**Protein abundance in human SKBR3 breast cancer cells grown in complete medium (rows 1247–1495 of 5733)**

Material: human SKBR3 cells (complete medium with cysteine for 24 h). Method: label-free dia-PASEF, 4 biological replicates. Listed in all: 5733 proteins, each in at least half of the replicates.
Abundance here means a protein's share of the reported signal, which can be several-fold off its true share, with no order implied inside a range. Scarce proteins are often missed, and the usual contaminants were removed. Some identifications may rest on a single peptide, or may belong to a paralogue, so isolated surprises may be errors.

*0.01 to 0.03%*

| Symbol | Accession | Description |
| --- | --- | --- |
| ACADM | P11310 | Medium-chain specific acyl-CoA dehydrogenase, mitochondrial |
| ACTR2 | P61160 | Actin-related protein 2 |
| ACYP2 | P14621 | Acylphosphatase-2 |
| ADNP | Q9H2P0 | Activity-dependent neuroprotector homeobox protein |
| AFF4 | Q9UHB7 | AF4/FMR2 family member 4 |
| AHSA1 | O95433 | Activator of 90 kDa heat shock protein ATPase homolog 1 |
| AP3D1 | O14617 | AP-3 complex subunit delta-1 |
| ARGLU1 | Q9NWB6 | Arginine and glutamate-rich protein 1 |
| ARHGEF6 | Q15052 | Rho guanine nucleotide exchange factor 6 |
| ARPC4 | P59998 | Actin-related protein 2/3 complex subunit 4 |
| ASDURF | L0R819 | ASNSD1 upstream open reading frame protein |
| ATP2A3 | Q93084 | Sarcoplasmic/endoplasmic reticulum calcium ATPase 3 |
| BOP1 | Q14137 | Ribosome biogenesis protein BOP1 |
| C12orf57 | Q99622 | Protein C10 |
| CBX8 | Q9HC52 | Chromobox protein homolog 8 |
| CGREF1 | Q99674 | Cell growth regulator with EF hand domain protein 1 |
| CHCHD10 | Q8WYQ3 | Coiled-coil-helix-coiled-coil-helix domain-containing protein 10, mitochondrial |
| CHCHD6 | Q9BRQ6 | MICOS complex subunit MIC25 |
| CHMP7 | Q8WUX9 | Charged multivesicular body protein 7 |
| CHORDC1 | Q9UHD1 | Cysteine and histidine-rich domain-containing protein 1 |
| CKAP2 | Q8WWK9 | Cytoskeleton-associated protein 2 |
| CKAP5 | Q14008 | Cytoskeleton-associated protein 5 |
| CKB | P12277 | Creatine kinase B-type |
| CNOT3 | O75175 | CCR4-NOT transcription complex subunit 3 |
| COPA | P53621 | Coatomer subunit alpha |
| COPB1 | P53618 | Coatomer subunit beta |
| COPE | O14579 | Coatomer subunit epsilon |
| COPG1 | Q9Y678 | Coatomer subunit gamma-1 |
| COPZ1 | P61923 | Coatomer subunit zeta-1 |
| CRYBG1 | Q9Y4K1 | Beta/gamma crystallin domain-containing protein 1 |
| CUL4A | Q13619 | Cullin-4A |
| DCXR | Q7Z4W1 | L-xylulose reductase |
| DDI2 | Q5TDH0 | Protein DDI1 homolog 2 |
| DDX23 | Q9BUQ8 | Probable ATP-dependent RNA helicase DDX23 |
| DNTTIP2 | Q5QJE6 | Deoxynucleotidyltransferase terminal-interacting protein 2 |
| DPF2 | Q92785 | Zinc finger protein ubi-d4 |
| DYNLL1 | P63167 | Dynein light chain 1, cytoplasmic |
| EFHD2 | Q96C19 | EF-hand domain-containing protein D2 |
| EXOSC3 | Q9NQT5 | Exosome complex component RRP40 |
| FAF1 | Q9UNN5 | FAS-associated factor 1 |
| FAM3C | Q92520 | Protein FAM3C |
| FDX1 | P10109 | Adrenodoxin, mitochondrial |
| FOXK1 | P85037 | Forkhead box protein K1 |
| FYCO1 | Q9BQS8 | FYVE and coiled-coil domain-containing protein 1 |
| GARS1 | P41250 | Glycine--tRNA ligase |
| GATC | O43716 | Glutamyl-tRNA(Gln) amidotransferase subunit C, mitochondrial |
| GCC2 | Q8IWJ2 | GRIP and coiled-coil domain-containing protein 2 |
| GIT1 | Q9Y2X7 | ARF GTPase-activating protein GIT1 |
| GLRX | P35754 | Glutaredoxin-1 |
| GNPTG | Q9UJJ9 | N-acetylglucosamine-1-phosphotransferase subunit gamma |
| GRSF1 | Q12849 | G-rich sequence factor 1 |
| GRWD1 | Q9BQ67 | Glutamate-rich WD repeat-containing protein 1 |
| GTF2A1 | P52655 | Transcription initiation factor IIA subunit 1 |
| GTF2F1 | P35269 | General transcription factor IIF subunit 1 |
| HCFC1 | P51610 | Host cell factor 1 |
| HDAC2 | Q92769 | Histone deacetylase 2 |
| HDGFL2 | Q7Z4V5 | Hepatoma-derived growth factor-related protein 2 |
| HEBP1 | Q9NRV9 | Heme-binding protein 1 |
| IDH1 | O75874 | Isocitrate dehydrogenase [NADP] cytoplasmic |
| IK | Q13123 | Protein Red |
| ILKAP | Q9H0C8 | Integrin-linked kinase-associated serine/threonine phosphatase 2C |
| IPO5 | O00410 | Importin-5 |
| IRF2BP2 | Q7Z5L9 | Interferon regulatory factor 2-binding protein 2 |
| ISCU | Q9H1K1 | Iron-sulfur cluster assembly enzyme ISCU |
| ITPK1 | Q13572 | Inositol-tetrakisphosphate 1-kinase |
| JPH1 | Q9HDC5 | Junctophilin-1 |
| KMT2A | Q03164 | Histone-lysine N-methyltransferase 2A |
| KPNA2 | P52292 | Importin subunit alpha-1 |
| LAMTOR5 | O43504 | Ragulator complex protein LAMTOR5 |
| LCP1 | P13796 | Plastin-2 |
| LSM14A | Q8ND56 | Protein LSM14 homolog A |
| LSM14B | Q9BX40 | Protein LSM14 homolog B |
| MAD1L1 | Q9Y6D9 | Mitotic spindle assembly checkpoint protein MAD1 |
| MDC1 | Q14676 | Mediator of DNA damage checkpoint protein 1 |
| MIA2 | Q96PC5 | Melanoma inhibitory activity protein 2 |
| MRPS31 | Q92665 | Small ribosomal subunit protein mS31 |
| MRRF | Q96E11 | Ribosome-recycling factor, mitochondrial |
| MSRB2 | Q9Y3D2 | Methionine-R-sulfoxide reductase B2, mitochondrial |
| MZT2B | Q6NZ67 | Mitotic-spindle organizing protein 2B |
| NAA10 | P41227 | N-alpha-acetyltransferase 10 |
| NAMPT | P43490 | Nicotinamide phosphoribosyltransferase |
| NDUFAF2 | Q8N183 | NADH dehydrogenase [ubiquinone] 1 alpha subcomplex assembly factor 2 |
| NELFE | P18615 | Negative elongation factor E |
| NOL12 | Q9UGY1 | Nucleolar protein 12 |
| NOP58 | Q9Y2X3 | Nucleolar protein 58 |
| NTMT1 | Q9BV86 | N-terminal Xaa-Pro-Lys N-methyltransferase 1 |
| NUDT4B | A0A024RBG1 | Diphosphoinositol polyphosphate phosphohydrolase NUDT4B |
| OGFR | Q9NZT2 | Opioid growth factor receptor |
| PAFAH1B1 | P43034 | Platelet-activating factor acetylhydrolase IB subunit beta |
| PAK4 | O96013 | Serine/threonine-protein kinase PAK 4 |
| PDHA1 | P08559 | Pyruvate dehydrogenase E1 component subunit alpha, somatic form, mitochondrial |
| PDXK | O00764 | Pyridoxal kinase |
| PGD | P52209 | 6-phosphogluconate dehydrogenase, decarboxylating |
| PHGDH | O43175 | D-3-phosphoglycerate dehydrogenase |
| PIH1D1 | Q9NWS0 | PIH1 domain-containing protein 1 |
| PNP | P00491 | Purine nucleoside phosphorylase |
| POMP | Q9Y244 | Proteasome maturation protein |
| PPIL3 | Q9H2H8 | Peptidyl-prolyl cis-trans isomerase-like 3 |
| PRCC | Q92733 | Proline-rich protein PRCC |
| PSMA4 | P25789 | Proteasome subunit alpha type-4 |
| PSMB1 | P20618 | Proteasome subunit beta type-1 |
| PSMC4 | P43686 | 26S proteasome regulatory subunit 6B |
| PYCR1 | P32322 | Pyrroline-5-carboxylate reductase 1, mitochondrial |
| QRICH1 | Q2TAL8 | Transcriptional regulator QRICH1 |
| RAB7A | P51149 | Ras-related protein Rab-7a |
| RAP1A | P62834 | Ras-related protein Rap-1A |
| RGS10 | O43665 | Regulator of G-protein signaling 10 |
| RNF181 | Q9P0P0 | E3 ubiquitin-protein ligase RNF181 |
| RPL18A | Q02543 | Large ribosomal subunit protein eL20 |
| RSRC1 | Q96IZ7 | Serine/Arginine-related protein 53 |
| RTCB | Q9Y3I0 | RNA-splicing ligase RtcB homolog |
| SAE1 | Q9UBE0 | SUMO-activating enzyme subunit 1 |
| SCAF4 | O95104 | SR-related and CTD-associated factor 4 |
| SDHAF2 | Q9NX18 | Succinate dehydrogenase assembly factor 2, mitochondrial |
| SHMT2 | P34897 | Serine hydroxymethyltransferase, mitochondrial |
| SKIC8 | Q9GZS3 | Superkiller complex protein 8 |
| SLC25A6 | P12236 | ADP/ATP translocase 3 |
| SLC7A5 | Q01650 | Large neutral amino acids transporter small subunit 1 |
| SLK | Q9H2G2 | STE20-like serine/threonine-protein kinase |
| SMARCE1 | Q969G3 | SWI/SNF-related matrix-associated actin-dependent regulator of chromatin subfamily E member 1 |
| SNW1 | Q13573 | SNW domain-containing protein 1 |
| SORT1 | Q99523 | Sortilin |
| SPR | P35270 | Sepiapterin reductase |
| SRA1 | Q9HD15 | Steroid receptor RNA activator 1 |
| SRRT | Q9BXP5 | Serrate RNA effector molecule homolog |
| SRSF4 | Q08170 | Serine/arginine-rich splicing factor 4 |
| STAM | Q92783 | Signal transducing adapter molecule 1 |
| STK24 | Q9Y6E0 | Serine/threonine-protein kinase 24 |
| SUPT5H | O00267 | Transcription elongation factor SPT5 |
| SURF2 | Q15527 | Surfeit locus protein 2 |
| TDRP | Q86YL5 | Testis development-related protein |
| TFRC | P02786 | Transferrin receptor protein 1 |
| TIAL1 | Q01085 | Nucleolysin TIAR |
| TIMM44 | O43615 | Mitochondrial import inner membrane translocase subunit TIM44 |
| TMED10 | P49755 | Transmembrane emp24 domain-containing protein 10 |
| TP53BP1 | Q12888 | TP53-binding protein 1 |
| TRAPPC12 | Q8WVT3 | Trafficking protein particle complex subunit 12 |
| TTLL12 | Q14166 | Tubulin--tyrosine ligase-like protein 12 |
| TXLNA | P40222 | Alpha-taxilin |
| UBE2A | P49459 | Ubiquitin-conjugating enzyme E2 A |
| UBE2D1/UBE2D4 | P51668 | Ubiquitin-conjugating enzyme E2 D1 |
| UBE2H | P62256 | Ubiquitin-conjugating enzyme E2 H |
| UBL4A | P11441 | Ubiquitin-like protein 4A |
| WASHC2A | Q641Q2 | WASH complex subunit 2A |
| WDR1 | O75083 | WD repeat-containing protein 1 |
| WDR77 | Q9BQA1 | Methylosome protein WDR77 |
| YAP1 | P46937 | Transcriptional coactivator YAP1 |
| YARS1 | P54577 | Tyrosine--tRNA ligase, cytoplasmic |
| ZFR | Q96KR1 | Zinc finger RNA-binding protein |
| ZFYVE19 | Q96K21 | Abscission/NoCut checkpoint regulator |

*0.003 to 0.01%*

| Gene | Accession | Protein |
| --- | --- | --- |
| ACBD7 | Q8N6N7 | Acyl-CoA-binding domain-containing protein 7 |
| ACO2 | Q99798 | Aconitate hydratase, mitochondrial |
| AKAP9 | Q99996 | A-kinase anchor protein 9 |
| APMAP | Q9HDC9 | Adipocyte plasma membrane-associated protein |
| ARF5 | P84085 | ADP-ribosylation factor 5 |
| ARIH1 | Q9Y4X5 | E3 ubiquitin-protein ligase ARIH1 |
| ARPC1A | Q92747 | Actin-related protein 2/3 complex subunit 1A |
| ATAD3B | Q5T9A4 | ATPase family AAA domain-containing protein 3B |
| ATP5F1C | P36542 | ATP synthase F(1) complex subunit gamma, mitochondrial |
| BOLA1 | Q9Y3E2 | BolA-like protein 1 |
| BYSL | Q13895 | Bystin |
| BZW2 | Q9Y6E2 | eIF5-mimic protein 1 |
| C8orf33 | Q9H7E9 | UPF0488 protein C8orf33 |
| CAPN1 | P07384 | Calpain-1 catalytic subunit |
| CD59 | P13987 | CD59 glycoprotein |
| CHAMP1 | Q96JM3 | Chromosome alignment-maintaining phosphoprotein 1 |
| CIAO1 | O76071 | Probable cytosolic iron-sulfur protein assembly protein CIAO1 |
| CKS2 | P33552 | Cyclin-dependent kinases regulatory subunit 2 |
| CLPX | O76031 | ATP-dependent clpX-like chaperone, mitochondrial |
| CLUH | O75153 | Clustered mitochondria protein homolog |
| CPD | O75976 | Carboxypeptidase D |
| CPNE1 | Q99829 | Copine-1 |
| CSNK2B | P67870 | Casein kinase II subunit beta |
| CWC15 | Q9P013 | Spliceosome-associated protein CWC15 homolog |
| DCTN1 | Q14203 | Dynactin subunit 1 |
| DDX5 | P17844 | Probable ATP-dependent RNA helicase DDX5 |
| DIDO1 | Q9BTC0 | Death-inducer obliterator 1 |
| EIF3H | O15372 | Eukaryotic translation initiation factor 3 subunit H |
| ETFB | P38117 | Electron transfer flavoprotein subunit beta |
| FAM50A | Q14320 | Protein FAM50A |
| FAM83H | Q6ZRV2 | Protein FAM83H |
| FHL2 | Q14192 | Four and a half LIM domains protein 2 |
| FKBP9 | O95302 | Peptidyl-prolyl cis-trans isomerase FKBP9 |
| FLYWCH2 | Q96CP2 | FLYWCH family member 2 |
| GART | P22102 | Trifunctional purine biosynthetic protein adenosine-3 |
| GGH | Q92820 | Gamma-glutamyl hydrolase |
| GOT1 | P17174 | Aspartate aminotransferase, cytoplasmic |
| GRB2 | P62993 | Growth factor receptor-bound protein 2 |
| GTF2F2 | P13984 | General transcription factor IIF subunit 2 |
| HGS | O14964 | Hepatocyte growth factor-regulated tyrosine kinase substrate |
| HK1 | P19367 | Hexokinase-1 |
| INF2 | Q27J81 | Inverted formin-2 |
| KIF2C | Q99661 | Kinesin-like protein KIF2C |
| KPNA3 | O00505 | Importin subunit alpha-4 |
| LAMB1 | P07942 | Laminin subunit beta-1 |
| LAMTOR1 | Q6IAA8 | Ragulator complex protein LAMTOR1 |
| LANCL1 | O43813 | Glutathione S-transferase LANCL1 |
| LEO1 | Q8WVC0 | RNA polymerase-associated protein LEO1 |
| LIMCH1 | Q9UPQ0 | LIM and calponin homology domains-containing protein 1 |
| LRRFIP2 | Q9Y608 | Leucine-rich repeat flightless-interacting protein 2 |
| LTV1 | Q96GA3 | Protein LTV1 homolog |
| LUC7L3 | O95232 | Luc7-like protein 3 |
| LZTFL1 | Q9NQ48 | Leucine zipper transcription factor-like protein 1 |
| MGA | Q8IWI9 | MAX gene-associated protein |
| NAPG | Q99747 | Gamma-soluble NSF attachment protein |
| NDE1 | Q9NXR1 | Nuclear distribution protein nudE homolog 1 |
| NKTR | P30414 | NK-tumor recognition protein |
| NUCB1 | Q02818 | Nucleobindin-1 |
| NUDCD1 | Q96RS6 | NudC domain-containing protein 1 |
| NUP43 | Q8NFH3 | Nucleoporin Nup43 |
| OCIAD1 | Q9NX40 | OCIA domain-containing protein 1 |
| OLA1 | Q9NTK5 | Obg-like ATPase 1 |
| PDE4DIP | Q5VU43 | Myomegalin |
| PHF23 | Q9BUL5 | PHD finger protein 23 |
| POLDIP3 | Q9BY77 | Polymerase delta-interacting protein 3 |
| POLE4 | Q9NR33 | DNA polymerase epsilon subunit 4 |
| POLR2J/POLR2J3 | P52435 | DNA-directed RNA polymerase II subunit RPB11-a |
| POR | P16435 | NADPH--cytochrome P450 reductase |
| PPP6R3 | Q5H9R7 | Serine/threonine-protein phosphatase 6 regulatory subunit 3 |
| PSMA6 | P60900 | Proteasome subunit alpha type-6 |
| PSME3IP1 | Q9GZU8 | PSME3-interacting protein |
| PTPN12 | Q05209 | Tyrosine-protein phosphatase non-receptor type 12 |
| PYCR2 | Q96C36 | Pyrroline-5-carboxylate reductase 2 |
| QKI | Q96PU8 | KH domain-containing RNA-binding protein QKI |
| RBM10 | P98175 | RNA-binding protein 10 |
| RBM12 | Q9NTZ6 | RNA-binding protein 12 |
| RBM47 | A0AV96 | RNA-binding protein 47 |
| RNPEP | Q9H4A4 | Aminopeptidase B |
| RPL35A | P18077 | Large ribosomal subunit protein eL33 |
| RPL37A | P61513 | Large ribosomal subunit protein eL43 |
| RRP1B | Q14684 | Ribosomal RNA processing protein 1 homolog B |
| RTF2 | Q9BY42 | Replication termination factor 2 |
| RUVBL1 | Q9Y265 | RuvB-like 1 |
| SARS1 | P49591 | Serine--tRNA ligase, cytoplasmic |
| SEC22B | O75396 | Vesicle-trafficking protein SEC22b |
| SEPTIN7 | Q16181 | Septin-7 |
| SF3B4 | Q15427 | Splicing factor 3B subunit 4 |
| SLX9 | Q9NSI2 | Ribosome biogenesis protein SLX9 homolog |
| SS18 | Q15532 | Protein SSXT |
| TARS1 | P26639 | Threonine--tRNA ligase 1, cytoplasmic |
| TMX1 | Q9H3N1 | Thioredoxin-related transmembrane protein 1 |
| TOMM70 | O94826 | Mitochondrial import receptor subunit TOM70 |
| TRIP12 | Q14669 | E3 ubiquitin-protein ligase TRIP12 |
| TUBGCP3 | Q96CW5 | Gamma-tubulin complex component 3 |
| TXNRD1 | Q16881 | Thioredoxin reductase 1, cytoplasmic |
| UBR7 | Q8N806 | Putative E3 ubiquitin-protein ligase UBR7 |
| UGP2 | Q16851 | UTP--glucose-1-phosphate uridylyltransferase |
| WASH3P/WASH2P | C4AMC7 | Putative WAS protein family homolog 3 |
| YES1 | P07947 | Tyrosine-protein kinase Yes |